**Protein abundance in neutrophils isolated from human peripheral blood (1 to 334 of 5014)**

Neutrophils were purified from freshly drawn human blood by immunomagnetic negative selection, which removes other leukocytes, followed by lysis of residual red cells. The lysate was digested and separated into many high-pH fractions to build a deep reference proteome. The proteome served to confirm that the LRRK2 kinase and its substrate Rab10 are expressed in these cells, so that Rab10 phosphorylation could serve as a blood readout of LRRK2 activity in Parkinson's disease.

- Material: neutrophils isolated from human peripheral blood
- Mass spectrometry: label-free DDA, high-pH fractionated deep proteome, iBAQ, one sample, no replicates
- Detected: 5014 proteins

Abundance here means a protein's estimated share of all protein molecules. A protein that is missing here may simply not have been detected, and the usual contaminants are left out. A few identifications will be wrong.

| gene name | description | amount (ppm) |
| --- | --- | --- |
| S100A9 | Protein S100-A9 | 70000 |
| S100A8 | Protein S100-A8 | 39000 |
| ACTB | Actin, cytoplasmic 1 | 32000 |
| H2BC4/H2BC9/H2BC15/… | Histone H2B type 1-C/E/F/G/I | 31000 |
| S100A12 | Protein S100-A12 | 30000 |
| H4C1 | Histone H4 | 29000 |
| H3-3A/H3-4/H3-5 | Histone H3.3 | 20000 |
| DEFA3/DEFA1 | Neutrophil defensin 3 | 20000 |
| HMGN2 | Non-histone chromosomal protein HMG-17 | 19000 |
| H2AX/H2AC1 | Histone H2AX | 17000 |
| PFN1 | Profilin-1 | 13000 |
| TMSB4X | Thymosin beta-4 | 11000 |
| SERPINB1 | Leukocyte elastase inhibitor | 11000 |
| CTSG | Cathepsin G | 11000 |
| LTF | Lactotransferrin | 10000 |
| CAMP | Cathelicidin antimicrobial peptide | 9900 |
| PRTN3 | Proteinase 3 | 8600 |
| MPO | Myeloperoxidase | 8300 |
| RPS27A | Ubiquitin-ribosomal protein eS31 fusion protein | 8300 |
| LYZ | Lysozyme C | 8200 |
| LCN2 | Neutrophil gelatinase-associated lipocalin | 7500 |
| GAPDH | Glyceraldehyde-3-phosphate dehydrogenase | 7000 |
| ARHGDIB | Rho GDP-dissociation inhibitor 2 | 6800 |
| ENO1 | Alpha-enolase | 6600 |
| S100A11 | Protein S100-A11 | 6500 |
| S100A6 | Protein S100-A6 | 6300 |
| ANXA1 | Annexin A1 | 6100 |
| CORO1A | Coronin-1A | 6000 |
| VIM | Vimentin | 5800 |
| TKT | Transketolase | 5600 |
| LCP1 | Plastin-2 | 5300 |
| CFL1 | Cofilin-1 | 5300 |
| YWHAZ | 14-3-3 protein zeta/delta | 5200 |
| RAC2 | Ras-related C3 botulinum toxin substrate 2 | 5200 |
| S100P | Protein S100-P | 5100 |
| MYL6 | Myosin light polypeptide 6 | 5000 |
| TXN | Thioredoxin | 4400 |
| GSN | Gelsolin | 4300 |
| PKM | Pyruvate kinase PKM | 4300 |
| ELANE | Neutrophil elastase | 4300 |
| RNASE2 | Non-secretory ribonuclease | 4300 |
| LDHA | L-lactate dehydrogenase A chain | 4200 |
| RNASE3 | Eosinophil cationic protein | 4200 |
| S100A4 | Protein S100-A4 | 4200 |
| PGK1 | Phosphoglycerate kinase 1 | 4000 |
| HMGB2 | High mobility group protein B2 | 4000 |
| TALDO1 | Transaldolase | 3900 |
| GCA | Grancalcin | 3800 |
| TPM3 | Tropomyosin alpha-3 chain | 3700 |
| CALM1 | Calmodulin | 3600 |
| H1-0 | Histone H1.0 | 3600 |
| ANXA3 | Annexin A3 | 3500 |
| B2M | Beta-2-microglobulin | 3400 |
| SH3BGRL3 | SH3 domain-binding glutamic acid-rich-like protein 3 | 3400 |
| MYH9 | Myosin-9 | 3400 |
| PPIA | Peptidyl-prolyl cis-trans isomerase A | 3400 |
| H1-4 | Histone H1.4 | 3300 |
| GPI | Glucose-6-phosphate isomerase | 3300 |
| AZU1 | Azurocidin | 3300 |
| CAT | Catalase | 3200 |
| HSPA1A/HSPA1B | Heat shock 70 kDa protein 1A | 3200 |
| PGAM1 | Phosphoglycerate mutase 1 | 3100 |
| H2AZ2/H2AZ1 | Histone H2A.V | 3100 |
| ALDOA | Fructose-bisphosphate aldolase A | 3000 |
| BPI | Bactericidal permeability-increasing protein | 2800 |
| MYL12B/MYL12A | Myosin regulatory light chain 12B | 2700 |
| MMP9 | Matrix metalloproteinase-9 | 2600 |
| PGD | 6-phosphogluconate dehydrogenase, decarboxylating | 2600 |
| BASP1 | Brain acid soluble protein 1 | 2400 |
| TUBB4B | Tubulin beta-4B chain | 2400 |
| MSN | Moesin | 2300 |
| TMSB10 | Thymosin beta-10 | 2300 |
| MNDA | Myeloid cell nuclear differentiation antigen | 2300 |
| H1-5 | Histone H1.5 | 2300 |
| FKBP1A | Peptidyl-prolyl cis-trans isomerase FKBP1A | 2200 |
| ARPC2 | Actin-related protein 2/3 complex subunit 2 | 2200 |
| CAPZA1 | F-actin-capping protein subunit alpha-1 | 2100 |
| ANXA6 | Annexin A6 | 2100 |
| ABRACL | Costars family protein ABRACL | 2100 |
| STOM | Stomatin | 2000 |
| ACTN1 | Alpha-actinin-1 | 2000 |
| P4HB | Protein disulfide-isomerase | 1900 |
| ACTC1/ACTA1 | Actin, alpha cardiac muscle 1 | 1900 |
| ACTR2 | Actin-related protein 2 | 1900 |
| RAP1B/RAP1BL | Ras-related protein Rap-1b | 1900 |
| YWHAB | 14-3-3 protein beta/alpha | 1900 |
| ACTR3 | Actin-related protein 3 | 1900 |
| GSTP1 | Glutathione S-transferase P | 1900 |
| GNAI2 | Guanine nucleotide-binding protein G(i) subunit alpha-2 | 1800 |
| CEACAM8 | Cell adhesion molecule CEACAM8 | 1800 |
| ITGAM | Integrin alpha-M | 1800 |
| G6PD | Glucose-6-phosphate 1-dehydrogenase | 1800 |
| CSTB | Cystatin-B | 1800 |
| TPI1 | Triosephosphate isomerase | 1800 |
| ARHGDIA | Rho GDP-dissociation inhibitor 1 | 1800 |
| ACTN4 | Alpha-actinin-4 | 1800 |
| H3-7 | Histone H3-7 | 1700 |
| HMGB1/HMGB1P1 | High mobility group protein B1 | 1700 |
| ANP32A | Acidic leucine-rich nuclear phosphoprotein 32 family member A | 1700 |
| PTMA | Prothymosin alpha | 1600 |
| PRDX5 | Peroxiredoxin-5, mitochondrial | 1600 |
| IGKC | Immunoglobulin kappa constant | 1600 |
| CDC42 | Cell division control protein 42 homolog | 1600 |
| EFHD2 | EF-hand domain-containing protein D2 | 1600 |
| CAP1 | Adenylyl cyclase-associated protein 1 | 1600 |
| ITGB2 | Integrin beta-2 | 1500 |
| HP | Haptoglobin | 1500 |
| CLIC1 | Chloride intracellular channel protein 1 | 1500 |
| PADI4 | Protein-arginine deiminase type-4 | 1500 |
| VAT1 | Synaptic vesicle membrane protein VAT-1 homolog | 1500 |
| HSP90AA1 | Heat shock protein HSP 90-alpha | 1500 |
| NCF1/NCF1C/NCF1B | Neutrophil cytosol factor 1 | 1500 |
| SUMO2/SUMO4 | Small ubiquitin-related modifier 2 | 1500 |
| TUBA1B | Tubulin alpha-1B chain | 1500 |
| COTL1 | Coactosin-like protein | 1500 |
| GLRX | Glutaredoxin-1 | 1500 |
| PYGL | Glycogen phosphorylase, liver form | 1400 |
| ARPC4 | Actin-related protein 2/3 complex subunit 4 | 1400 |
| ANXA11 | Annexin A11 | 1400 |
| LTA4H | Leukotriene A-4 hydrolase | 1400 |
| EEF1A1/EEF1A1P5 | Elongation factor 1-alpha 1 | 1400 |
| HMGN1 | Non-histone chromosomal protein HMG-14 | 1400 |
| ALOX5AP | Arachidonate 5-lipoxygenase-activating protein | 1400 |
| H2AC25/H2AC4/H2AC7/… | Histone H2A type 3 | 1400 |
| FCGR3A | Low affinity immunoglobulin gamma Fc region receptor III-A | 1300 |
| MACROH2A1 | Core histone macro-H2A.1 | 1300 |
| CAPG | Macrophage-capping protein | 1300 |
| RHOA/RHOC | Transforming protein RhoA | 1300 |
| SH3BGRL | Adapter SH3BGRL | 1300 |
| GSTO1 | Glutathione S-transferase omega-1 | 1300 |
| CYBA | Cytochrome b-245 light chain | 1200 |
| GMFG | Glia maturation factor gamma | 1200 |
| FLNA | Filamin-A | 1200 |
| RETN | Resistin | 1200 |
| NAMPT | Nicotinamide phosphoribosyltransferase | 1100 |
| RAB7A | Ras-related protein Rab-7a | 1100 |
| GDI2 | Rab GDP dissociation inhibitor beta | 1100 |
| CAPZB | F-actin-capping protein subunit beta | 1100 |
| ANP32E | Acidic leucine-rich nuclear phosphoprotein 32 family member E | 1100 |
| LSP1 | Lymphocyte-specific protein 1 | 1100 |
| RAB11B | Ras-related protein Rab-11B | 1100 |
| ARPC3 | Actin-related protein 2/3 complex subunit 3 | 1100 |
| ARF3/ARF1 | ADP-ribosylation factor 3 | 1000 |
| CD59 | CD59 glycoprotein | 1000 |
| HSPA8 | Heat shock cognate 71 kDa protein | 1000 |
| ARG1 | Arginase-1 | 1000 |
| PYCARD | Apoptosis-associated speck-like protein containing a CARD | 1000 |
| PNP | Purine nucleoside phosphorylase | 1000 |
| HNRNPA2B1 | Heterogeneous nuclear ribonucleoproteins A2/B1 | 1000 |
| CD63 | CD63 antigen | 1000 |
| ORM1 | Alpha-1-acid glycoprotein 1 | 990 |
| PRDX6 | Peroxiredoxin-6 | 980 |
| TSPO | Translocator protein | 970 |
| PARK7 | Parkinson disease protein 7 | 970 |
| H2BC21/H2BC3/H2BC17/… | Histone H2B type 2-E | 960 |
| LGALS3 | Galectin-3 | 940 |
| ANXA5 | Annexin A5 | 920 |
| TUBB | Tubulin beta chain | 920 |
| SERPINA1 | Alpha-1-antitrypsin | 910 |
| VASP | Vasodilator-stimulated phosphoprotein | 890 |
| HSPA5 | Endoplasmic reticulum chaperone BiP | 880 |
| APMAP | Adipocyte plasma membrane-associated protein | 870 |
| FABP5 | Fatty acid-binding protein 5 | 860 |
| WDR1 | WD repeat-containing protein 1 | 860 |
| LMNB1 | Lamin-B1 | 850 |
| GNB1 | Guanine nucleotide-binding protein G(I)/G(S)/G(T) subunit beta-1 | 850 |
| PDIA3 | Protein disulfide-isomerase A3 | 850 |
| ARPC1B | Actin-related protein 2/3 complex subunit 1B | 840 |
| CANX | Calnexin | 830 |
| MIF | Macrophage migration inhibitory factor | 830 |
| LDHB | L-lactate dehydrogenase B chain | 820 |
| HCLS1 | Hematopoietic lineage cell-specific protein | 820 |
| UBE2L3/UBE2L5 | Ubiquitin-conjugating enzyme E2 L3 | 810 |
| DDT/DDTL | D-dopachrome decarboxylase | 810 |
| HDGF | Hepatoma-derived growth factor | 810 |
| HNRNPK | Heterogeneous nuclear ribonucleoprotein K | 810 |
| ANXA4 | Annexin A4 | 800 |
| CYBB | NADPH oxidase 2 | 780 |
| CALR | Calreticulin | 780 |
| PSME1 | Proteasome activator complex subunit 1 | 770 |
| RAB27A | Ras-related protein Rab-27A | 770 |
| EIF5A/EIF5A2/EIF5AL1 | Eukaryotic translation initiation factor 5A-1 | 750 |
| TUBB1 | Tubulin beta-1 chain | 740 |
| PTPN6 | Tyrosine-protein phosphatase non-receptor type 6 | 730 |
| ARPC5 | Actin-related protein 2/3 complex subunit 5 | 720 |
| RAN | GTP-binding nuclear protein Ran | 720 |
| YWHAE | 14-3-3 protein epsilon | 720 |
| TBCA | Tubulin-specific chaperone A | 710 |
| MMP8 | Neutrophil collagenase | 710 |
| STMN1 | Stathmin | 710 |
| GYG1 | Glycogenin-1 | 710 |
| CNN2 | Calponin-2 | 700 |
| IQGAP1 | Ras GTPase-activating-like protein IQGAP1 | 700 |
| LASP1 | LIM and SH3 domain protein 1 | 700 |
| RHOG | Rho-related GTP-binding protein RhoG | 690 |
| TPT1 | Translationally-controlled tumor protein | 670 |
| RAB1B | Ras-related protein Rab-1B | 670 |
| UBE2N/UBE2NL | Ubiquitin-conjugating enzyme E2 N | 670 |
| CYRIB | CYFIP-related Rac1 interactor B | 660 |
| PSMA5 | Proteasome subunit alpha type-5 | 660 |
| VCL | Vinculin | 650 |
| RPLP2 | Large ribosomal subunit protein P2 | 650 |
| APOA2 | Apolipoprotein A-II | 640 |
| CLC | Galectin-10 | 630 |
| NCF4 | Neutrophil cytosol factor 4 | 620 |
| UGP2 | UTP--glucose-1-phosphate uridylyltransferase | 610 |
| CBX3 | Chromobox protein homolog 3 | 610 |
| HK3 | Hexokinase-3 | 610 |
| LAMP2 | Lysosome-associated membrane glycoprotein 2 | 600 |
| ADSS2 | Adenylosuccinate synthetase isozyme 2 | 600 |
| PPIB | Peptidyl-prolyl cis-trans isomerase B | 590 |
| RAB10 | Ras-related protein Rab-10 | 580 |
| DBI | Acyl-CoA-binding protein | 580 |
| PCMT1 | Protein-L-isoaspartate(D-aspartate) O-methyltransferase | 580 |
| APOA1 | Apolipoprotein A-I | 580 |
| PGLYRP1 | Peptidoglycan recognition protein 1 | 560 |
| FLOT2 | Flotillin | 560 |
| FCN1 | Ficolin-1 | 550 |
| LAMTOR5 | Ragulator complex protein LAMTOR5 | 550 |
| ATP5F1B | ATP synthase F(1) complex subunit beta, mitochondrial | 540 |
| EHD1 | EH domain-containing protein 1 | 540 |
| HNRNPA1/HNRNPA1L2 | Heterogeneous nuclear ribonucleoprotein A1 | 540 |
| MCEMP1 | Mast cell-expressed membrane protein 1 | 530 |
| HNRNPD | Heterogeneous nuclear ribonucleoprotein D0 | 530 |
| VCP | Transitional endoplasmic reticulum ATPase | 520 |
| CPPED1 | Serine/threonine-protein phosphatase CPPED1 | 520 |
| SOD2 | Superoxide dismutase [Mn], mitochondrial | 520 |
| NPM1 | Nucleophosmin | 510 |
| ATP5F1A | ATP synthase F(1) complex subunit alpha, mitochondrial | 500 |
| BST1 | ADP-ribosyl cyclase/cyclic ADP-ribose hydrolase 2 | 490 |
| PPP1CA | Serine/threonine-protein phosphatase PP1-alpha catalytic subunit | 490 |
| IGLC3/IGLC2/IGLC6/… | Immunoglobulin lambda constant 3 | 490 |
| GRB2 | Growth factor receptor-bound protein 2 | 490 |
| HINT1 | Adenosine 5'-monophosphoramidase HINT1 | 480 |
| TWF2 | Twinfilin-2 | 480 |
| AIF1 | Allograft inflammatory factor 1 | 480 |
| TSN | Translin | 480 |
| NME2 | Nucleoside diphosphate kinase B | 470 |
| RNH1 | Ribonuclease inhibitor | 470 |
| CPNE3 | Copine-3 | 470 |
| SOD1 | Superoxide dismutase [Cu-Zn] | 470 |
| ERH | Enhancer of rudimentary homolog | 470 |
| NHERF1 | Na(+)/H(+) exchange regulatory cofactor NHE-RF1 | 460 |
| CEACAM6 | Cell adhesion molecule CEACAM6 | 460 |
| HNRNPC | Heterogeneous nuclear ribonucleoproteins C1/C2 | 460 |
| CHI3L1 | Chitinase-3-like protein 1 | 450 |
| APOC1 | Apolipoprotein C-I | 450 |
| HP1BP3 | Heterochromatin protein 1-binding protein 3 | 450 |
| SDCBP | Syntenin-1 | 450 |
| IDH2 | Isocitrate dehydrogenase [NADP], mitochondrial | 450 |
| SRP14 | Signal recognition particle 14 kDa protein | 450 |
| DBNL | Drebrin-like protein | 440 |
| PGM1 | Phosphoglucomutase-1 | 440 |
| GSR | Glutathione reductase, mitochondrial | 440 |
| HSP90B1 | Endoplasmin | 440 |
| NCF2 | Neutrophil cytosol factor 2 | 430 |
| GNG2 | Guanine nucleotide-binding protein G(I)/G(S)/G(O) subunit gamma-2 | 430 |
| IGHG1 | Immunoglobulin heavy constant gamma 1 | 430 |
| FERMT3 | Fermitin family homolog 3 | 420 |
| ARL8A | ADP-ribosylation factor-like protein 8A | 410 |
| MDH1 | Malate dehydrogenase, cytoplasmic | 410 |
| RAB5B | Ras-related protein Rab-5B | 410 |
| APEX1 | DNA repair nuclease/redox regulator APEX1 | 410 |
| TUBA4A | Tubulin alpha-4A chain | 410 |
| YWHAH | 14-3-3 protein eta | 400 |
| SERPINB10 | Serpin B10 | 400 |
| PDXK | Pyridoxal kinase | 400 |
| PDCD6IP | Programmed cell death 6-interacting protein | 400 |
| H1-3 | Histone H1.3 | 390 |
| TLN1 | Talin-1 | 390 |
| HPRT1 | Hypoxanthine-guanine phosphoribosyltransferase | 390 |
| MTPN | Myotrophin | 390 |
| CDA | Cytidine deaminase | 390 |
| SRSF7 | Serine/arginine-rich splicing factor 7 | 390 |
| PSMA7 | Proteasome subunit alpha type-7 | 390 |
| CAPNS1 | Calpain small subunit 1 | 380 |
| PDIA6 | Protein disulfide-isomerase A6 | 380 |
| SUB1 | Activated RNA polymerase II transcriptional coactivator p15 | 380 |
| PTPRC | Receptor-type tyrosine-protein phosphatase C | 380 |
| MYO1F | Unconventional myosin-If | 370 |
| CTSS | Cathepsin S | 370 |
| MAPK14 | Mitogen-activated protein kinase 14 | 370 |
| NAGK | N-acetyl-D-glucosamine kinase | 370 |
| TTR | Transthyretin | 370 |
| AK2 | Adenylate kinase 2, mitochondrial | 370 |
| ARHGAP1 | Rho GTPase-activating protein 1 | 360 |
| VNN2 | Pantetheine hydrolase VNN2 | 360 |
| PSMB2 | Proteasome subunit beta type-2 | 360 |
| SET | Protein SET | 360 |
| FLOT1 | Flotillin-1 | 360 |
| HSPD1 | 60 kDa heat shock protein, mitochondrial | 360 |
| ASAH1 | Acid ceramidase | 350 |
| FAM107B | Protein FAM107B | 350 |
| HNRNPL | Heterogeneous nuclear ribonucleoprotein L | 350 |
| ALOX5 | Polyunsaturated fatty acid 5-lipoxygenase | 340 |
| VAMP8 | Vesicle-associated membrane protein 8 | 340 |
| TNFAIP8 | Tumor necrosis factor alpha-induced protein 8 | 340 |
| PRDX2 | Peroxiredoxin-2 | 340 |
| CS | Citrate synthase, mitochondrial | 340 |
| PEBP1 | Phosphatidylethanolamine-binding protein 1 | 340 |
| TCN1 | Transcobalamin-1 | 340 |
| RPS20 | Small ribosomal subunit protein uS10 | 330 |
| SRSF3 | Serine/arginine-rich splicing factor 3 | 330 |
| PRDX3 | Thioredoxin-dependent peroxide reductase, mitochondrial | 330 |
| ERP29 | Endoplasmic reticulum resident protein 29 | 330 |
| BANF1 | Barrier-to-autointegration factor | 330 |
| DHRS7 | Dehydrogenase/reductase SDR family member 7 | 330 |
| PRDX1 | Peroxiredoxin-1 | 330 |
| AMPD3 | AMP deaminase 3 | 320 |
| ANP32B | Acidic leucine-rich nuclear phosphoprotein 32 family member B | 320 |
| RCSD1 | CapZ-interacting protein | 320 |
| TXNDC17 | Thioredoxin domain-containing protein 17 | 320 |
| ATP6V1E1 | V-type proton ATPase subunit E 1 | 320 |
| MVP | Major vault protein | 320 |
| CAPN1 | Calpain-1 catalytic subunit | 310 |
| LAMTOR3 | Ragulator complex protein LAMTOR3 | 310 |
| REEP5 | Receptor expression-enhancing protein 5 | 310 |
| CYB5R3 | NADH-cytochrome b5 reductase 3 | 310 |
| ZBED1 | E3 SUMO-protein ligase ZBED1 | 310 |
| DDX39B | Spliceosome RNA helicase DDX39B | 310 |
| ELOC | Elongin-C | 310 |
| RAB2A | Ras-related protein Rab-2A | 310 |
| EHD3 | EH domain-containing protein 3 | 310 |
| GNB2 | Guanine nucleotide-binding protein G(I)/G(S)/G(T) subunit beta-2 | 300 |
| EEF1D | Elongation factor 1-delta | 300 |
| GLIPR2 | Golgi-associated plant pathogenesis-related protein 1 | 300 |
| YWHAG | 14-3-3 protein gamma | 300 |
| PCBP1 | Poly(rC)-binding protein 1 | 300 |
| IDH1 | Isocitrate dehydrogenase [NADP] cytoplasmic | 300 |
| PTBP1 | Polypyrimidine tract-binding protein 1 | 300 |
| XRCC6 | X-ray repair cross-complementing protein 6 | 300 |
| PAFAH1B2 | Platelet-activating factor acetylhydrolase IB subunit alpha2 | 300 |
| RPL23A | Large ribosomal subunit protein uL23 | 300 |
| PADI2 | Protein-arginine deiminase type-2 | 300 |

The calprotectin subunits S100A9 and S100A8 lead the list, with S100A12 close behind, and the azurophil and specific granule cargo typical of neutrophils ranks high: defensins, cathepsin G, proteinase 3, myeloperoxidase, elastase, lactotransferrin, cathelicidin and lipocalin 2. Eosinophil cationic protein (RNASE3) also ranks high, which may reflect a minor contribution from eosinophils, the other granulocytes that a negative selection can retain.